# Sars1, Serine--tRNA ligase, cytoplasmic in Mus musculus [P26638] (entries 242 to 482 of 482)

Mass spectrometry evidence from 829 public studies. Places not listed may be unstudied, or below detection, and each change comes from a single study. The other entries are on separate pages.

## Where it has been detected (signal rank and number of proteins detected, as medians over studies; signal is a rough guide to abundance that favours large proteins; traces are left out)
- 4-cell embryo — rank 540 of 1700 (4 studies, 370 to 580)
- tail tendon — rank 630 of 2300 (1 study)
- Pfa1 embryonic fibroblasts — rank 570 of 1900 (1 study)
- pulmonary artery smooth muscle cells — rank 620 of 2200 (1 study)
- hepatocellular carcinoma tumor — rank 440 of 1100 (1 study)
- bone marrow-derived macrophages — rank 790 of 3500 (12 studies, middle half 570 to 910)
- alveolar type 2 cells — rank 810 of 3700 (1 study)
- forebrain excitatory neurons — rank 910 of 4700 (1 study)
- bone marrow-derived dendritic cells (Mus musculus with Murine coronavirus) — rank 680 of 2600 (1 study)
- kidney tubules — rank 1100 of 6100 (2 studies, 990 to 1100)
- caudate putamen — rank 520 of 1500 (1 study)
- back skin — rank 820 of 3600 (1 study)
- thoracic aorta — rank 1200 of 7900 (1 study)
- skeletal muscle — rank 820 of 3500 (14 studies, middle half 580 to 1200)
- muscle stem cells — rank 1100 of 5900 (2 studies, 740 to 1400)
- splenic red pulp macrophages — rank 1100 of 6400 (1 study)
- motor cortex — rank 640 of 2100 (1 study)
- peritoneal mast cells — rank 970 of 4700 (1 study)
- RIL-175 cells — rank 620 of 1900 (1 study)
- brown adipose tissue — rank 980 of 4600 (9 studies, middle half 810 to 1100)
- dentate gyrus granule cell layer — rank 880 of 3700 (1 study)
- soleus muscle — rank 940 of 4200 (7 studies, 680 to 1100)
- calvaria — rank 980 of 4600 (1 study)
- colonic mucus — rank 560 of 1500 (1 study)
- intestinal crypts — rank 940 of 4100 (1 study)
- brain interstitial fluid — rank 340 of 510 (1 study)
- nucleus accumbens — rank 580 of 1500 (3 studies, 500 to 820)
- liver — rank 1000 of 4800 (85 studies, middle half 850 to 1200)
- intestine — rank 1300 of 7600 (3 studies, 1000 to 1700)
- dendritic cells — rank 360 of 560 (1 study)
- Hoxb8 progenitor cells — rank 1000 of 4800 (1 study)
- sperm — rank 980 of 4200 (3 studies, 490 to 1100)
- hepatoma cells — rank 1400 of 8600 (1 study)
- round spermatids — rank 1200 of 6100 (2 studies, 740 to 1700)
- extensor digitorum longus muscle — rank 910 of 3400 (2 studies, 800 to 1000)
- hippocampal slice culture — rank 660 of 1800 (1 study)
- glomerulus — rank 1100 of 5100 (4 studies, 800 to 1400)
- kidney cortex — rank 660 of 1700 (2 studies, 630 to 690)
- tibialis anterior muscle — rank 710 of 2000 (3 studies, 630 to 1000)
- cornea — rank 510 of 1000 (2 studies, 480 to 530)
- hematopoietic stem cells — rank 1100 of 5100 (2 studies, 1100 to 1200)
- cochlea — rank 590 of 1300 (1 study)
- metaphase II oocytes — rank 670 of 1600 (1 study)
- EpH4 cells — rank 710 of 1800 (1 study)
- suprachiasmatic nucleus — rank 660 of 1500 (1 study)
- Hoxb8-FL cells — rank 870 of 2600 (1 study)
- small intestine epithelium — rank 1100 of 4200 (2 studies, 900 to 1300)
- synovial fluid — rank 760 of 2000 (1 study)
- glomerular endothelial cells — rank 1100 of 4000 (1 study)
- urine — rank 820 of 2000 (1 study)
- blood plasma — rank 770 of 1700 (2 studies, 690 to 850)
- cornea (Mus musculus with Homo sapiens) — rank 530 of 830 (1 study)
- cardiomyocytes — rank 1400 of 5500 (3 studies, 480 to 2400)
- monocytic MDSCs — rank 800 of 1900 (1 study)
- aortic root — rank 920 of 2400 (1 study)
- dentate gyrus — rank 1100 of 3800 (2 studies, 550 to 1700)
- quadriceps muscle — rank 1000 of 3100 (3 studies, 830 to 1800)
- gastrocnemius muscle — rank 1100 of 3100 (6 studies, 630 to 1100)
- LSK hematopoietic stem and progenitor cells — rank 770 of 1500 (1 study)
- colon epithelial cells — rank 1400 of 4700 (5 studies, 500 to 1600)
- aorta — rank 1300 of 4400 (3 studies, 950 to 1600)
- heart — rank 1200 of 3700 (29 studies, middle half 1000 to 1500)
- circle of Willis — rank 1300 of 4000 (1 study)
- triceps brachii muscle — rank 910 of 2000 (1 study)
- intestinal epithelial cells — rank 1800 of 7300 (1 study)
- Purkinje cells — rank 1100 of 2600 (1 study)
- Hoxb8-derived neutrophils — rank 1300 of 3900 (1 study)
- heart infarct border zone — rank 1100 of 2900 (1 study)
- brain endothelial cells — rank 1500 of 4900 (4 studies, 700 to 2000)
- ascites — rank 830 of 1500 (2 studies, 700 to 970)
- cerebrospinal fluid — rank 1200 of 2800 (1 study)
- flexor digitorum brevis muscle — rank 900 of 1700 (1 study)
- left ventricle — rank 1500 of 4700 (4 studies, 1400 to 1600)
- right ventricle — rank 1600 of 4800 (2 studies, 1500 to 1600)
- ear dermis — rank 1000 of 2000 (1 study)
- kidney abscess (Mus musculus with Staphylococcus aureus) — rank 1100 of 2100 (1 study)
- superior mesenteric artery — rank 1200 of 2400 (1 study)
- mesangial cells — rank 1500 of 3500 (1 study)
- cortical projection neurons — rank 940 of 1400 (1 study)
- colon absorptive progenitor cells — rank 1000 of 1600 (1 study)
- colon enterocytes — rank 980 of 1500 (1 study)
- back skin dermis — rank 1100 of 1900 (1 study)
- colon crypt stem cells — rank 1000 of 1600 (1 study)
- colon epithelium (Mus musculus with Citrobacter rodentium) — rank 2100 of 6300 (1 study)
- tendon — rank 1600 of 3600 (1 study)
- abscess interface (Mus musculus with Staphylococcus aureus) — rank 1300 of 2200 (1 study)
- liver-recruited macrophages — rank 1900 of 4600 (1 study)
- aortic arch — rank 1200 of 1900 (2 studies, 1100 to 1300)
- cortical GFP-negative cells — rank 1800 of 3900 (2 studies, 1400 to 2100)
- gastric epithelial cells — rank 1900 of 4400 (1 study)
- hepatocytes — rank 2200 of 4900 (2 studies, 1200 to 3100)
- mammary xenograft tumor (Homo sapiens with Mus musculus) — rank 3000 of 8100 (1 study)
- hippocampal graft (Homo sapiens with Mus musculus) — rank 3700 of 7600 (1 study)

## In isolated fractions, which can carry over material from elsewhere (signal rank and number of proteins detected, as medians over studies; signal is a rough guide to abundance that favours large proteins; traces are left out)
- RAW264.7 osteoclast-like cells, extracellular vesicles — rank 43 of 610 (1 study)
- Renca cells, extracellular vesicles — rank 52 of 840 (1 study)
- MH-S cells, extracellular vesicles — rank 170 of 4300 (1 study)
- SCLC cells, extracellular vesicles — rank 140 of 2300 (1 study)
- embryonic fibroblasts, cytoplasm — rank 140 of 2000 (1 study)
- MIN6 cells, extracellular vesicles — rank 100 of 1100 (1 study)
- primary myoblasts, cytoplasm — rank 220 of 3800 (1 study)
- iKras PDAC cells, RNA-bound proteins (OOPS interface) — rank 170 of 2200 (1 study)
- gastrocnemius muscle, soluble fraction — rank 260 of 4300 (1 study)
- embryonic stem cells, cytosol — rank 230 of 3300 (1 study)
- C2C12 cells, cytoplasm — rank 350 of 6900 (1 study)
- mesothelial cells, cytosol — rank 280 of 4200 (1 study)
- cerebral cortex, cytosol — rank 400 of 8200 (1 study)
- pancreatic cancer cells, culture medium — rank 240 of 2800 (1 study)
- hippocampus, cytosol — rank 400 of 7800 (1 study)
- liver, post-nuclear supernatant — rank 310 of 3800 (1 study)
- cancer-associated fibroblasts, culture medium — rank 310 of 3400 (1 study)
- Neuro-2a cells, soluble fraction — rank 190 of 1300 (1 study)
- bone marrow, cytoplasm — rank 560 of 7300 (1 study)
- skeletal muscle, cytosol — rank 250 of 1500 (1 study)
- bone marrow neutrophils, neutrophil extracellular traps (Mus musculus with SFTS virus) — rank 440 of 4200 (1 study)
- dermal microvascular endothelial cells, extracellular vesicles — rank 400 of 3300 (1 study)
- reprogrammed hepatocytes, culture medium — rank 290 of 1700 (1 study)
- MIN6 cells, culture medium — rank 240 of 1100 (1 study)
- MC38 cells, culture medium — rank 310 of 1800 (1 study)
- skeletal muscle, soluble fraction — rank 410 of 3100 (1 study)
- iKras PDAC cells, OOPS organic phase — rank 400 of 2600 (1 study)
- cortical neuron neurites, neurites — rank 540 of 4500 (1 study)
- hepatic stellate cells, cytosol — rank 450 of 3100 (1 study)
- small intestinal epithelial cells, cytosol — rank 570 of 4900 (1 study)
- bone marrow neutrophils, neutrophil extracellular traps — rank 550 of 4600 (1 study)
- cortical neuron soma, soma — rank 620 of 5800 (1 study)
- cortical neurons, membranes — rank 370 of 1900 (1 study)
- cortical neurons, axons — rank 280 of 1100 (1 study)
- embryonic fibroblasts, culture medium — rank 270 of 1000 (1 study)
- cerebellar neurons, axons — rank 290 of 1100 (1 study)
- cerebral cortex, synaptoneurosomes — rank 830 of 8600 (1 study)
- brain, extracellular vesicles — rank 350 of 1500 (2 studies, 120 to 580)
- embryonic fibroblasts, membranes — rank 570 of 3700 (1 study)
- cerebral cortex, synaptosomes — rank 760 of 6400 (2 studies, 580 to 940)
- retina photoreceptor segments, photoreceptor segments — rank 540 of 3000 (1 study)
- hippocampus, soluble fraction — rank 380 of 1500 (1 study)
- 8661 pancreatic cancer cells, culture medium — rank 500 of 2600 (1 study)
- TKE2 cells, extracellular vesicles — rank 340 of 1200 (1 study)
- embryonic stem cells, nucleus — rank 650 of 4200 (1 study)
- lung, extracellular vesicles — rank 610 of 3600 (1 study)
- brain, synaptic vesicles — rank 570 of 3100 (1 study)
- 9091 pancreatic cancer cells, culture medium — rank 540 of 2700 (1 study)
- brain endothelial cells, culture medium — rank 480 of 2000 (1 study)
- frontal cortex, synaptosomes — rank 580 of 3000 (1 study)
- stem cells, chromatin — rank 700 of 4300 (1 study)
- blood plasma, extracellular vesicles — rank 420 of 1500 (1 study)
- brain microvessels, microvascular fragments — rank 1000 of 9100 (1 study)
- liver, cytoplasm — rank 900 of 6600 (1 study)
- brain endothelial cells, extracellular vesicles — rank 820 of 4900 (1 study)
- T-cell blasts, T-cell immunological synaptosomes — rank 700 of 3300 (1 study)
- astrocytes, culture medium — rank 740 of 3400 (1 study)
- T-cell blasts, exosomes — rank 700 of 3100 (1 study)
- lung, nuclear extract — rank 1100 of 7400 (1 study)
- spinal cord, insoluble fraction — rank 800 of 3800 (1 study)
- inferior colliculus, synaptosome-enriched P2 fraction — rank 920 of 4700 (1 study)
- J774 macrophages, light membranes — rank 760 of 3100 (1 study)
- retina outer nuclear layer, outer nuclear layer — rank 770 of 3200 (1 study)
- hippocampus, synaptosomes — rank 970 of 4900 (4 studies, 620 to 1200)
- hippocampus, P2 membrane fraction — rank 740 of 2900 (1 study)
- brain and spinal cord, myelin — rank 940 of 4400 (1 study)
- synaptosomes — rank 790 of 3000 (1 study)
- brain, membranes — rank 870 of 3600 (4 studies, 320 to 1000)
- hippocampus, FACS-sorted mossy fiber synaptosomes — rank 730 of 2400 (1 study)
- heart left ventricle, soluble fraction — rank 960 of 3800 (1 study)
- kidney, nuclear extract — rank 1300 of 7200 (1 study)
- brain, synaptoneurosomes — rank 1100 of 4300 (1 study)
- epiblast stem cells, chromatin — rank 1100 of 4000 (1 study)
- gonadal white adipocytes, culture medium — rank 1500 of 6900 (1 study)
- liver, nuclear extract — rank 1400 of 6500 (1 study)
- heart, membranes — rank 1300 of 4900 (1 study)
- embryonic stem cells, chromatin — rank 2100 of 7900 (1 study)
- bone marrow, membranes — rank 2400 of 8500 (1 study)

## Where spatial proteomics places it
- cytosol — kidney, liver, tibialis anterior muscle, E14TG2a cells, RAW264.7 cells

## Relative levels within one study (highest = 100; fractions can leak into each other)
- thymus 100, spleen 95, lung 31, kidney 4
- skeletal muscle 100, muscle-tendon junction 87, tendon 27
- BV-2 cells 100, cultured microglia 47, microglia 25
- fractions of neural stem cells: cytosol 100, whole 51, nucleus 13
- fractions of 4T1 cells: large extracellular vesicles 100, 2800 g pellet 84, small extracellular vesicles 72, blebbisomes 48, down to motile vesicles 11

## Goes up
- low-quality vs standard-quality feeder layer, medium at 16 h [conditioned medium of lethally irradiated mouse 3T3-J2 fibroblast feeder cells]: 2.6x (n=3)
- Lactobacillus reuteri lysate vs untreated, day 8 of differentiation [3T3-L1 adipocytes differentiated in culture]: 1.6x (n=4)
- LPS + IL-4 stimulation vs naive [primary B cells from mouse lymph nodes, activated in culture]: 1.6x (n=3)
- MYCi361 vs untreated, both activated [primary B cells from mouse lymph nodes]: 1.7x (n=3)
- FOXO inhibitor vs none, both under mTOR inhibitor for 5 days [single pre-implantation mouse embryos]: 1.5x (n=4)
- day 3 vs day 0 of reprogramming, wild-type [mouse embryonic fibroblasts and early iPSC colonies during reprogramming with Yamanaka factors]: 2.7x (n=3)
- day 3 vs day 0 of reprogramming, CYLD-deficient [mouse embryonic fibroblasts and early iPSC colonies during reprogramming with Yamanaka factors]: 1.9x (n=3)
- serum/LIF steady state vs 2iL ground state [mouse E14Tg2a embryonic stem cells]: 1.6x (n=3)
- hypoxia (2% O2, 48 h) vs normoxia (20% O2) [mouse E14 embryonic stem cells cultured without feeders]: 1.6x (n=2)
- hypoxia (2% O2, 7 days) vs normoxia (20% O2) [mouse E14 embryonic stem cells cultured without feeders]: 1.8x (n=2)
- Elp3 knockout vs control, both DMSO [mouse EPP2 pancreatic cancer cells with doxycycline-induced Cas9]: 1.7x (n=5)
- Ctu1 knockout vs control, both with 50 nM rapamycin [mouse EPP2 pancreatic cancer cells with doxycycline-induced Cas9]: 1.7x (n=5)
- Elp3 knockout vs control, both with 50 nM rapamycin [mouse EPP2 pancreatic cancer cells with doxycycline-induced Cas9]: 2x (n=5)
- muscle-specific Taz knockout vs wild type, both on high-fat control diet [gastrocnemius muscle of adult male mice]: 1.9x (n=5)
- muscle-specific Taz knockout vs wild type, both on high-fat diet with fish oil [gastrocnemius muscle of adult male mice]: 1.8x (n=4)
- Ssbp1 knockout vs control [ultrapure mitochondria isolated from hearts of 17-week-old mice]: 1.7x (n=5)
- heterozygous Chchd10 mutant knock-in vs wild type [heart tissue of mice]: 2.6x (n=4)
- cardiac-specific Cox10 knockout vs wild type [heart of young mice]: 2.9x (n=5)
- Barth syndrome model vs wild type, both given solvent [heart tissue of mice]: 20x (n=3)
- Rbm20 P635L knock-in vs wild type [NP-40 soluble fraction of left ventricles of 14-17 week old mice]: 1.5x (n=6)
- Rbm20 R636Q knock-in vs wild type [NP-40 soluble fraction of left ventricles of 14-17 week old mice]: 1.5x (n=6)
- cardiomyocyte Rhot1/2 knockout vs control, at 1 day of age [left ventricular heart tissue of mice with cardiomyocyte-selective Rhot1/2 deletion or controls]: 1.4x (n=6)
- hypoxia (10% O2) 24 h vs normoxia [mouse HL-1 cardiomyocyte cells]: 1.5x (n=3)
- LPS (24 h) vs untreated, in wild type cells [immortalized adult-derived mouse microglial (IMG) cells]: 1.6x (n=3)
- hepatocyte Tsc1 knockout with RagA GTP vs wild type [livers of adult female mice after 24 h fasting]: 1.4x (n=4)
- liver-specific Lonp1 knockout vs wild type [liver of mice]: 2.5x (n=3)
- IL-4 and IL-33 vs untreated [cultured primary mouse mast cells]: 1.7x (n=4)
- IgE, IL-4 and IL-33 vs untreated [cultured primary mouse mast cells]: 1.9x (n=4)
- 4F mini-oocytes (day 21) vs in vivo fully grown oocytes [oocyte-like cells (mini-oocytes) induced in culture from mouse embryonic stem cells vs fully grown oocytes collected from ovaries of mice]: 1.7x (n=3)
- 8F mini-oocytes (day 21) vs in vivo fully grown oocytes [oocyte-like cells (mini-oocytes) induced in culture from mouse embryonic stem cells vs fully grown oocytes collected from ovaries of mice]: 1.8x (n=3)

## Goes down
- aged vs postnatal day 25 [brain of mice]: 4.4x (n=3)
- Zbed6 knockout vs wild type [C2C12 mouse myoblast cells]: 2.2x
- wild-type C. rodentium-attached cells (6 dpi) vs uninfected [EpCAM+ colonic epithelial cells sorted from distal colon of C57BL/6 mice]: 1.4x (n=3)
- CRM12 C. rodentium-attached cells (6 dpi) vs uninfected [EpCAM+ colonic epithelial cells sorted from distal colon of C57BL/6 mice]: 1.8x (n=3)
- C. rodentium-attached vs non-attached cells, CRM12 infection at 6 dpi [EpCAM+ colonic epithelial cells sorted from distal colon of C57BL/6 mice]: 1.4x (n=3)
- CYLD-deficient vs wild-type, day 3 of reprogramming [mouse embryonic fibroblasts and early iPSC colonies during reprogramming with Yamanaka factors]: 2.2x (n=3)
- CYLD-deficient vs wild-type, day 4 of reprogramming [mouse embryonic fibroblasts and early iPSC colonies during reprogramming with Yamanaka factors]: 2.5x (n=3)
- 2i + LIF medium vs serum + LIF medium [46C mouse embryonic stem cells]: 1.6x (n=2)
- 48 h vs 0 h [mouse embryonic stem cell-derived gastruloids]: 2x (n=3)
- 72 h vs 0 h [mouse embryonic stem cell-derived gastruloids]: 1.5x (n=3)
- 120 h vs 0 h [mouse embryonic stem cell-derived gastruloids]: 1.6x (n=3)
- Western diet with sugar water vs low-fat control diet [liver of adult male B6129SF1/J mice]: 2.6x (n=10)
- day 21 vs day 7 of osteogenic differentiation [matrix vesicles isolated from extracellular matrix of MC3T3-E1 mouse osteoblast cultures]: 1.3x (n=3)
- Erk1 R84H vs wild-type Erk1, day 1 [NIH3T3 mouse fibroblast stable clones expressing human Erk1]: 1.8x (n=3)

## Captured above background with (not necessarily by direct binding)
- TurboID-expressing cells vs untransduced cells, both with biotin and PBS [streptavidin pull-downs of biotinylated proteins from BV-2 mouse microglia expressing TurboID alone vs streptavidin pull-downs of biotinylated proteins from untransduced BV-2 mouse microglia]: 2.6x (n=3)
- doxycycline-induced V2 complementation vs no doxycycline [BiCAP GFP-trap pull-downs of FAM134B1-Venus fragment complexes from C2C12 myotubes]: 2.4x (n=4)
- FAM134B1/FAM134B2 complex pull-down vs uninduced control [BiCAP GFP-trap pull-downs of FAM134B1-Venus fragment complexes from C2C12 myotubes]: 2.9x (n=4)
- wild-type bait pull-down vs control pull-down [affinity pull-downs from cultured mouse cells]: 2.6x (n=3)

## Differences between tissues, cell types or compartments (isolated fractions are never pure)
- MoVes vs small EVs [extracellular vesicles from mouse 4T1 breast cancer cells]: 5.5x lower (n=3)
- MoVes vs large EVs [extracellular vesicles from mouse 4T1 breast cancer cells]: 10x lower (n=3)
- brain capillary fraction vs whole brain lysate [Mus musculus]: 5.5x lower (n=4)
- isolated brain endothelial cells vs full brain tissue [Mus musculus]: 2.5x lower (n=4)
- liver vs brain [Mus musculus]: 1.5x lower (n=2)
- liver vs brain [Mus musculus]: 1.4x lower (n=2)
- lung vs kidney [Mus musculus]: 5.2x higher (n=3)
- mesangial cells vs endothelial cells [Mus musculus]: 1.7x lower (n=5)
- nucleus vs whole cell input [mouse neural stem cells]: 3.9x lower (n=4)
- nucleus vs cytosol [mouse neural stem cells]: 7.8x lower (n=4)
- outer nuclear layer vs photoreceptor segments, in control mice [Mus musculus]: 1.7x lower (n=6)
- epithelial cell-enriched fraction vs whole jejunum tissue [Mus musculus]: 1.6x lower (n=9)
- TIS vs parental cell lysate [Mus musculus T-cell blasts]: 1.7x lower (n=3)
- tendon vs central muscle [soleus muscle of mice, dissected into parts]: 3.7x lower (n=4)
- tendon vs muscle-tendon junction [soleus muscle of mice, dissected into parts]: 3.1x lower (n=4)

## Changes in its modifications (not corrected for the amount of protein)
- S307 phosphorylation (P26638): TrkC D240A;D242A knock-in vs wild type [hippocampus of 4-week-old mice]: 1.4x higher (n=4)